**LIMD2 (LIM domain-containing protein 2), Homo sapiens (entries 1 to 164 of 329)**

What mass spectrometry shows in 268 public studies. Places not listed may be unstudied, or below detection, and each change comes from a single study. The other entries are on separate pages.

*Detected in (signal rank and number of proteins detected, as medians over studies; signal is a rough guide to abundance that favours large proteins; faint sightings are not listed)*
tonsil	rank 500 of 5000 (1 study)
spleen	rank 420 of 3200 (1 study)
naive T cells	rank 600 of 5400 (1 study)
SEM cells	rank 750 of 8100 (1 study)
B-ALL cells	rank 380 of 1800 (1 study)
thymus	rank 680 of 3100 (1 study)
umbilical cord blood	rank 580 of 2200 (1 study)
CD4+ T cells	rank 950 of 5200 (4 studies, 580 to 4600)
NLF cells	rank 800 of 3600 (1 study)
memory T cells	rank 1000 of 5500 (1 study)
naive B cells	rank 800 of 3300 (2 studies, 500 to 1100)
CD3+ T cells	rank 830 of 3100 (1 study)
T cells	rank 950 of 4000 (5 studies, 730 to 2100)
neuroblastoma cells	rank 960 of 3800 (1 study)
conventional CD4+ T cells	rank 870 of 3000 (1 study)
regulatory T cells	rank 950 of 3100 (1 study)
CD4+ CAR-T cells	rank 1300 of 5100 (1 study)
B cells	rank 1200 of 4400 (2 studies, 810 to 1600)
chronic lymphocytic leukemia cells	rank 1100 of 3600 (2 studies, 1100 to 1200)
induced regulatory T cells	rank 1100 of 3500 (1 study)
CD4+CCR6+ T cells	rank 1400 of 5000 (1 study)
SD-1 cells	rank 1500 of 5700 (1 study)
activated CD4+ T cells	rank 1200 of 3400 (1 study)
embryonic stem cells	rank 1900 of 9300 (2 studies, 1500 to 2400)
intermediate monocytes	rank 1300 of 4100 (1 study)
HL-60 cells	rank 1500 of 5400 (3 studies, 920 to 3300)
double-positive cells	rank 1600 of 5800 (1 study)
HSB-2 cells	rank 1200 of 3300 (1 study)
JeKo-1 cells	rank 1600 of 5500 (1 study)
peripheral blood mononuclear cells	rank 1600 of 6100 (4 studies, 890 to 2200)
mobilized peripheral blood CD34+ cells	rank 2000 of 8300 (1 study)
microglia	rank 1800 of 7200 (1 study)
SK-N-SH cells (Homo sapiens with Severe acute respiratory syndrome coronavirus 2)	rank 1500 of 4600 (1 study)
blood serum	rank 800 of 1300 (1 study)
leukemic stem/progenitor cells	rank 2000 of 7800 (1 study)
Ramos cells	rank 1500 of 4500 (5 studies, 790 to 2400)
CD8+ T cells	rank 1100 of 2100 (3 studies, 880 to 1100)
MV4-11 cells	rank 1900 of 6300 (6 studies, 1400 to 5300)
blood neutrophils	rank 1500 of 4000 (3 studies, 1400 to 1600)
CD34+ hematopoietic stem/progenitor cells	rank 2100 of 7000 (1 study)
peripheral blood leukocytes	rank 1600 of 4100 (1 study)
HPB-ALL cells	rank 1400 of 3200 (1 study)
monocyte-derived dendritic cells	rank 1200 of 2100 (1 study)
Jurkat cells	rank 2100 of 6800 (9 studies, middle half 1700 to 3600)
telencephalic organoids	rank 2000 of 5900 (1 study)
SK-N-BE(2)-C cells	rank 1800 of 4700 (1 study)
low-density neutrophils	rank 1500 of 3100 (1 study)
CD8+ CAR-T cells	rank 2100 of 6400 (1 study)
RS4;11 cells	rank 2000 of 5800 (1 study)
HFFF2 cells	rank 2200 of 6700 (1 study)
mesangial cells	rank 2200 of 6800 (1 study)
MOLT-16 cells	rank 1600 of 3400 (1 study)
monocytes	rank 1600 of 3400 (2 studies, 1400 to 1800)
neurons	rank 2100 of 5800 (1 study)
neutrophils	rank 1500 of 3000 (4 studies, 200 to 1800)
SH-SY5Y cells	rank 2400 of 7300 (14 studies, middle half 1600 to 3400)
MEG-01 cells	rank 2400 of 7400 (1 study)
Kasumi-1 cells	rank 1900 of 4500 (3 studies, 1400 to 1900)
ALL-SIL cells	rank 1600 of 3300 (1 study)
CHME3 cells	rank 1800 of 3800 (1 study)
NBL-S cells	rank 1800 of 3900 (1 study)
embryoid bodies	rank 2400 of 7200 (1 study)
HK-2 cells (Homo sapiens with Severe acute respiratory syndrome coronavirus 2)	rank 1900 of 4300 (1 study)
neural stem cells	rank 2800 of 8400 (2 studies, 2000 to 3500)
NB4 cells	rank 2100 of 4900 (2 studies, 1800 to 2400)
HMC3 cells	rank 2800 of 8200 (1 study)
renal proximal tubular epithelial cells (Homo sapiens with BK polyomavirus)	rank 2700 of 7500 (1 study)
lung tumor	rank 2600 of 6800 (2 studies, 2200 to 2900)
Mono-Mac-6 cells	rank 2400 of 6000 (1 study)
NT2 cells	rank 2400 of 6100 (2 studies, 940 to 3900)
SIG-M5 cells	rank 2400 of 5800 (1 study)
UT-7 cells	rank 2500 of 5900 (1 study)
SET-2 cells	rank 2500 of 5900 (1 study)
lentoid bodies	rank 3000 of 8700 (1 study)
EOL-1 cells	rank 2500 of 5900 (1 study)
lymphoma cell lines	rank 3100 of 9100 (1 study)
T-ALL cells	rank 2800 of 7500 (1 study)
ME-1 cells	rank 2500 of 5800 (1 study)
AMO-1 cells	rank 2400 of 5300 (1 study)
AML cells	rank 2600 of 6000 (1 study)
MM6 cells	rank 2600 of 5900 (1 study)
stem cell-derived islets	rank 2300 of 4700 (1 study)
renal proximal tubular epithelial cells	rank 2900 of 7500 (1 study)
SK-N-SH cells	rank 2000 of 3300 (1 study)
BE(2)-C cells	rank 2500 of 5400 (2 studies, 890 to 4200)
CCRF-CEM cells	rank 2100 of 3600 (1 study)
SK-N-BE(2) cells	rank 2800 of 6600 (2 studies, 2000 to 3600)
MD55A3 cells	rank 3000 of 7700 (1 study)
WM-266-4 cells	rank 1700 of 2500 (1 study)
H9 embryonic stem cells	rank 2300 of 4600 (1 study)
iPSC-derived microglia	rank 2500 of 5000 (2 studies, 1700 to 3300)
cerebral organoids	rank 3000 of 7200 (2 studies, 1600 to 4400)
iPSC-derived myoblasts	rank 2700 of 5700 (1 study)
OCI cells	rank 1900 of 2900 (1 study)
PEER cells	rank 2100 of 3400 (1 study)
LP-1 cells	rank 3300 of 8100 (1 study)
THP-1 cells	rank 2800 of 6100 (5 studies, 1800 to 3000)
circulating osteoprogenitor cells	rank 1900 of 2900 (1 study)
hematopoietic stem cells	rank 2200 of 3500 (1 study)
PLB-985 cells	rank 2800 of 5900 (1 study)
SK-N-SH cells (Homo sapiens with Japanese encephalitis virus)	rank 2100 of 3200 (1 study)
OCI-AML5 cells	rank 2800 of 5900 (1 study)
induced pluripotent stem cells	rank 3300 of 7800 (8 studies, middle half 2600 to 3500)
monocyte-derived macrophages	rank 2900 of 5700 (3 studies, 1700 to 3800)
OCI-AML2 cells	rank 2800 of 5200 (2 studies, 2600 to 2900)
brain organoids (Homo sapiens with Oropouche virus)	rank 2800 of 5200 (1 study)
SK-N-SH cells (Homo sapiens with West Nile virus)	rank 2200 of 3200 (1 study)
neural progenitor cells	rank 3300 of 7300 (3 studies, 1500 to 3800)
iPSC-derived neurons	rank 3400 of 7400 (4 studies, 2400 to 4800)
melanoma	rank 2700 of 4800 (1 study)
MAST109 cells	rank 3700 of 8700 (1 study)
SKM-1 cells	rank 3100 of 6000 (1 study)
NT2-D1 cells	rank 2800 of 5000 (1 study)
KG-1 cells	rank 3100 of 6000 (1 study)
peripheral blood leukemia cells	rank 3000 of 5600 (3 studies, 2900 to 3800)
monocyte-derived mature dendritic cells (Homo sapiens with Human alphaherpesvirus 1)	rank 2600 of 3900 (1 study)
monocyte-derived mature dendritic cells (Homo sapiens with Human alphaherpesvirus 2)	rank 2600 of 3800 (1 study)
monocyte-derived mature dendritic cells	rank 2600 of 3800 (1 study)
umbilical vein endothelial cells	rank 3200 of 5600 (2 studies, 2600 to 3700)
OCI-AML3 cells	rank 3100 of 5200 (2 studies, 2600 to 3600)
Mast97 cells	rank 4000 of 8700 (1 study)
CD34+ bone marrow cells	rank 2800 of 4100 (1 study)
MOLT-4 cells	rank 3100 of 5000 (1 study)
liver	rank 3800 of 7500 (2 studies, 2300 to 5200)
T2 cells	rank 3000 of 4700 (1 study)
coronary artery endothelial cells	rank 3000 of 4800 (2 studies, 2900 to 3100)
JJN-3 cells	rank 4100 of 8400 (1 study)
T-REx-293 cells	rank 4200 of 8900 (1 study)
Ewing sarcoma cells	rank 3800 of 7300 (1 study)
OCI-Ly1 cells	rank 4000 of 7900 (1 study)
293T cells (Homo sapiens with Severe acute respiratory syndrome coronavirus 2)	rank 3900 of 7600 (1 study)
AML blasts	rank 3400 of 5800 (2 studies, 2700 to 4100)
Burkitt lymphoma tumor	rank 3100 of 4900 (1 study)
HUVEC	rank 4200 of 8500 (3 studies, 3900 to 4800)
endothelial cells	rank 3000 of 4300 (1 study)
HAP1 cells	rank 3700 of 6700 (4 studies, 3500 to 4100)
SW1990 cells	rank 3800 of 7000 (1 study)
OVCAR-8 cells	rank 3700 of 6600 (1 study)
DAOY cells	rank 3600 of 5900 (2 studies, 2900 to 4200)
HT-1080 cells	rank 4300 of 8900 (1 study)
293T cells	rank 4000 of 7600 (1 study)
THP-1 macrophages	rank 3600 of 5900 (2 studies, 2600 to 4700)
HEK293T cells	rank 3900 of 7000 (8 studies, middle half 3300 to 4800)
MRC-5 cells (Homo sapiens with Simian adenovirus Y25 with Severe acute respiratory syndrome coronavirus 2)	rank 3700 of 5900 (1 study)
pancreatic tumor	rank 4400 of 8200 (2 studies, 3500 to 5200)
HEK293 Flp-In cells	rank 4400 of 8400 (1 study)
MRC-5 cells	rank 3700 of 5900 (1 study)
stem cell-derived cerebral organoids	rank 3600 of 5600 (1 study)
hESC-derived organoids	rank 4100 of 7200 (1 study)
SK-N-BE(2) cells (Homo sapiens with Human alphaherpesvirus 3)	rank 3700 of 5600 (1 study)
A673 cells	rank 4000 of 6300 (1 study)
NALM-6 cells	rank 4600 of 8100 (1 study)
iPSC-derived neuronal cells	rank 4500 of 7600 (1 study)
Huh7 cells	rank 4700 of 8200 (5 studies, 3800 to 6000)
fibroblasts (Homo sapiens with Murine respirovirus)	rank 4500 of 7300 (1 study)
U2OS cells	rank 4200 of 6600 (3 studies, 3200 to 5800)
fibroblasts	rank 4500 of 7300 (1 study)
K562 cells	rank 4100 of 6200 (2 studies, 2700 to 5600)
HEK293 cells	rank 4500 of 7400 (10 studies, middle half 3500 to 4700)
Merkel cell carcinoma xenograft tumor (Homo sapiens with Mus musculus)	rank 5500 of 11000 (1 study)
iPSC-derived neural cells	rank 4800 of 8300 (1 study)
endothelial colony forming cells	rank 4900 of 8300 (1 study)
PANC-1 cells	rank 4700 of 7800 (1 study)
liver endothelial cells	rank 4900 of 8400 (1 study)